== Usp3, Ubiquitin carboxyl-terminal hydrolase 3 in Mus musculus ==

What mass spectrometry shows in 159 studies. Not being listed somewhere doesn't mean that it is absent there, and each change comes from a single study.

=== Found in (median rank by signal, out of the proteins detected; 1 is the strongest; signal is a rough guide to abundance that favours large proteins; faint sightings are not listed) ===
- induced regulatory T cells  no. 1100 of 3800 (1 study)
- spermatocytes  no. 1800 of 7000 (1 study)
- T cells  no. 1700 of 6100 (3 studies, 970 to 2800)
- activated CD4+ T cells  no. 1500 of 4600 (2 studies, 1400 to 1600)
- embryo head  no. 1900 of 7400 (1 study)
- naive CD4+ T cells  no. 1500 of 3800 (1 study)
- spermatogonia  no. 1800 of 5900 (2 studies, 1700 to 2000)
- colon  no. 2200 of 8800 (3 studies, 2100 to 5600)
- naive CD8+ T cells  no. 1600 of 4700 (2 studies, 1300 to 2000)
- peritoneal macrophages  no. 2200 of 6800 (1 study)
- retinal progenitor cells  no. 1900 of 4700 (1 study)
- cytotoxic T cells  no. 2300 of 6600 (5 studies, 1900 to 3400)
- neocortex  no. 2100 of 5100 (1 study)
- B cells  no. 2300 of 6000 (3 studies, 1800 to 3500)
- thymus  no. 2700 of 7900 (2 studies)
- natural killer cells  no. 2100 of 4600 (1 study)
- leukemia stem cells  no. 2400 of 6100 (2 studies, 2200 to 2700)
- CD4+ T cells  no. 2600 of 7100 (7 studies, 1500 to 3500)
- ovary  no. 2400 of 5900 (1 study)
- intestinal epithelial cells  no. 2700 of 7300 (1 study)
- spleen B cells  no. 2600 of 5900 (2 studies, 2500 to 2600)
- inhibitory forebrain neurons  no. 2100 of 3800 (1 study)
- CD8+ T cells  no. 2800 of 6700 (12 studies, middle half 2300 to 3400)
- iKras PDAC cells  no. 2500 of 5100 (1 study)
- T-cell blasts  no. 2200 of 4100 (1 study)
- lymph node T cells  no. 3000 of 7000 (1 study)
- blood progenitor cells  no. 3300 of 8300 (1 study)
- Th17 cells  no. 2800 of 6000 (1 study)
- activated B cells  no. 3200 of 7800 (2 studies, 3000 to 3400)
- AML cells  no. 2800 of 5600 (1 study)
- peritoneal exudate cells  no. 2600 of 4700 (1 study)
- Th2 cells  no. 3200 of 7200 (2 studies, 2600 to 3700)
- anterior presomitic mesoderm  no. 3200 of 7500 (1 study)
- spinal cord stem cell cultures  no. 2600 of 4900 (1 study)
- cortical neurons (Mus musculus with West Nile virus)  no. 2600 of 4800 (1 study)
- somites  no. 3300 of 7500 (1 study)
- LLC cells  no. 2800 of 5500 (1 study)
- γδT17 cells  no. 3000 of 6100 (1 study)
- bone marrow pro/pre-B cells  no. 2500 of 4200 (1 study)
- head  no. 2900 of 5800 (1 study)
- ML-1 cells  no. 3200 of 7000 (1 study)
- LM3 cells  no. 3000 of 5800 (1 study)
- liver sinusoidal endothelial cells  no. 3200 of 6500 (1 study)
- AML12 cells  no. 3000 of 5800 (2 studies, 2200 to 3800)
- paw skin  no. 3300 of 6900 (2 studies, 2900 to 3700)
- blood myeloid cells  no. 3100 of 6000 (1 study)
- pancreatic cancer organoids  no. 2800 of 5100 (1 study)
- lung  no. 3800 of 8800 (4 studies, 3000 to 4700)
- lung neutrophils  no. 2700 of 4200 (1 study)
- fetal liver HSPCs  no. 2500 of 3800 (1 study)
- bone marrow-derived macrophages  no. 3400 of 6500 (3 studies, 2000 to 3800)
- posterior presomitic mesoderm  no. 3600 of 7400 (1 study)
- astrocytes  no. 3400 of 6200 (1 study)
- embryo  no. 3200 of 5700 (1 study)
- marginal zone B cells  no. 3000 of 4900 (1 study)
- splenic marginal zone B cells  no. 3000 of 4900 (1 study)
- hematopoietic progenitor cells  no. 3500 of 6600 (1 study)
- skeletal muscle  no. 3800 of 7500 (2 studies, 2100 to 5600)
- intestine  no. 3900 of 7800 (2 studies, 3000 to 4800)
- small intestine  no. 3200 of 5200 (1 study)
- embryonic fibroblasts  no. 3600 of 6700 (8 studies, middle half 3300 to 3900)
- colon epithelium (Mus musculus with Citrobacter rodentium)  no. 3500 of 6300 (1 study)
- spinal cord neural stem cells  no. 3300 of 5400 (1 study)
- glomeruli  no. 4400 of 9700 (1 study)
- microglia  no. 3900 of 7400 (3 studies, 2800 to 3900)
- testis  no. 4300 of 8900 (2 studies, 2200 to 6300)
- gastruloids  no. 3000 of 4400 (1 study)
- bone marrow inflammatory monocytes  no. 3700 of 6700 (1 study)
- MutuDC cells  no. 3600 of 6400 (1 study)
- kidney  no. 4400 of 9400 (2 studies, 3000 to 5800)
- cerebellum  no. 3600 of 6300 (4 studies, 3600 to 3700)
- cortical neurons  no. 3400 of 5500 (4 studies, 2700 to 4800)
- Neuro-2a cells  no. 3900 of 7200 (2 studies, 3800 to 4100)
- colon epithelial cells  no. 3900 of 7300 (2 studies, 3700 to 4200)
- activated splenocytes  no. 3300 of 5000 (1 study)
- spleen  no. 4200 of 8100 (5 studies, 2600 to 5900)
- small cell lung cancer cells  no. 3600 of 5700 (1 study)
- lung adenocarcinoma cells  no. 3500 of 5500 (1 study)
- peritoneal mast cells  no. 3300 of 4700 (1 study)
- C2C12 cells  no. 4100 of 7200 (1 study)
- ileum  no. 3800 of 6100 (1 study)
- proximal colon  no. 3700 of 5900 (1 study)
- large intestine  no. 4100 of 7300 (1 study)
- spinal cord macrophages  no. 4500 of 8400 (1 study)
- muscle stem cells  no. 3800 of 5900 (2 studies, 3200 to 4300)
- MH22a cells  no. 3900 of 6300 (1 study)
- cardiac outflow tract  no. 4000 of 6200 (1 study)
- hepatoma cells  no. 4700 of 8600 (1 study)
- MIN6 cells  no. 4700 of 8300 (1 study)
- podocytes  no. 4400 of 7400 (1 study)
- round spermatids  no. 4100 of 6100 (2 studies, 3600 to 4600)
- distal colon  no. 4100 of 6000 (1 study)
- BV-2 cells  no. 4500 of 7100 (2 studies, 3700 to 5400)
- hepatocytes  no. 4800 of 7700 (2 studies, 4600 to 4900)
- liver  no. 4700 of 7400 (9 studies, middle half 4600 to 5000)
- mast cells  no. 4600 of 6600 (1 study)
- lung fibroblasts  no. 4800 of 7100 (1 study)
- IMG microglial cells  no. 5000 of 7700 (2 studies, 4600 to 5500)
- brain  no. 5700 of 9200 (2 studies, 4700 to 6700)
- kidney glomerulus  no. 5700 of 8800 (1 study)
- primary neurons  no. 5800 of 9200 (1 study)
- visceral adipose tissue  no. 6000 of 8700 (1 study)
- subcutaneous adipose tissue  no. 6000 of 8700 (1 study)

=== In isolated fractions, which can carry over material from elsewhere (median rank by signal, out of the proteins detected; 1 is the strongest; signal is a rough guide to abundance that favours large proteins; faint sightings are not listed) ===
- brain endothelial cells, extracellular vesicles  no. 290 of 4900 (1 study)
- leptotene/zygotene spermatocytes, chromatin  no. 360 of 1700 (1 study)

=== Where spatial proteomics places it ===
- nuclear chromatin  E14TG2a cells
- chromatin  E14TG2a cells

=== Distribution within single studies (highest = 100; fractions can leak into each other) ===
- microglia 100, BV-2 cells 15, cultured microglia 14
- paw skin 100
- fractions of neural stem cells: nucleus 100, whole 24, cytosol 5
- cerebellum 100, olfactory bulb 39, septum 28

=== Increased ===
- TLR9 ligand added vs none, in wild-type B cells stimulated with anti-IgM and anti-CD40, in splenic CD23+ B cells from mice, purified and stimulated in vitro: 2x (n=4)
- TLR9 ligand added vs none, in Rock1 knockout B cells stimulated with anti-IgM and anti-CD40, in splenic CD23+ B cells from mice, purified and stimulated in vitro: 2.1x (n=4)
- LPS plus dexamethasone vs LPS alone (24 h), in bone marrow-derived macrophages differentiated in vitro with M-CSF from C57BL/6J mice: 1.7x (n=4)
- Lonp1 siRNA knockdown vs non-targeting siRNA, both in Clpp knockout cells, in immortalized mouse embryonic fibroblasts: quantified only in CLPP KO + LONP1 KD (n=3)
- 72 h vs 0 h, in mouse embryonic stem cell-derived gastruloids: 2x (n=3)
- 96 h vs 0 h, in mouse embryonic stem cell-derived gastruloids: 1.7x (n=3)
- 120 h vs 0 h, in mouse embryonic stem cell-derived gastruloids: 1.6x (n=3)
- cerulein-induced acute pancreatitis vs sham, in pancreas of mice: 1.6x (n=6)
- round spermatids vs late diplotene spermatocytes, in sorted male germ cells from mouse testis: 21x (n=3)
- zygotene vs leptotene spermatocytes, in sorted male germ cells from mouse testis: 2.2x (n=3)

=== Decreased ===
- LPS + IL-4 stimulation vs naive, in primary B cells from mouse lymph nodes, activated in culture: 2.1x (n=3)
- activated vs naive, in primary B cells from mouse lymph nodes: 1.9x (n=3)
- anti-CD40 (40 h) vs naive, in B cells purified from lymph nodes of adult C57BL/6 mice: 1.6x (n=3)
- anti-CD40 + IL-4 (40 h) vs naive, in B cells purified from lymph nodes of adult C57BL/6 mice: 2.7x (n=3)
- anti-IgM (40 h) vs naive, in B cells purified from lymph nodes of adult C57BL/6 mice: 2.3x (n=3)
- anti-IgM + anti-CD40 (40 h) vs naive, in B cells purified from lymph nodes of adult C57BL/6 mice: 2.1x (n=3); this study has 2 more such comparisons
- CD3/CD28 activation for 48 h vs non-stimulated, empty vector, in primary CD4+ T cells from mice transduced with an empty vector: 1.5x (n=4)
- Dot1l knockout vs wild type, in mouse CD8 T cells activated and expanded in culture for 8 days: 1.6x (n=4)
- SGC-0946 vs DMSO, in mouse CD8 T cells activated and expanded in culture for 8 days: 1.5x (n=4)
- 50 nM rapamycin (40 h) vs DMSO in Ctu1 knockout cells, in mouse EPP2 pancreatic cancer cells with doxycycline-induced Cas9: 1.5x (n=5)
- early pachytene vs zygotene spermatocytes, in sorted male germ cells from mouse testis: 1.6x (n=3)
- early diplotene vs late pachytene spermatocytes, in sorted male germ cells from mouse testis: 5.5x (n=3)
- pathogenic Th2 (TSLP + anti-GITR) vs classical Th2 polarisation, in HDAC1 knockout cells, in in vitro polarised CD4+ T cells from spleen and lymph nodes of mice: 1.3x (n=4)

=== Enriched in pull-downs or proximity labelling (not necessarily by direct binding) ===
- HA-IKZF1 wild-type pull-down vs control cells pull-down, in anti-HA pull-downs from mouse B3 pre-B cells: 18x (n=3)
- CBX1 reader-BASU pull-down vs nuclear BASU alone, in streptavidin pull-downs of nuclear lysates from mouse embryonic stem cells expressing BASU-tagged constructs: quantified only in CBX1 reader (n=4)
- CBX7 reader-BASU pull-down vs nuclear BASU alone, in streptavidin pull-downs of nuclear lysates from mouse embryonic stem cells expressing BASU-tagged constructs: quantified only in CBX7 reader (n=4)

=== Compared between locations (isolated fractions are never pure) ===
- cerebellum vs frontal cortex, in Mus musculus: quantified only in Cerebellum (n=8)
- liver vs brain, in Mus musculus: 1.6x higher (n=2)
- nucleus vs whole cell input, in mouse neural stem cells: 4.2x higher (n=4)
- nucleus vs cytosol, in mouse neural stem cells: 18x higher (n=4)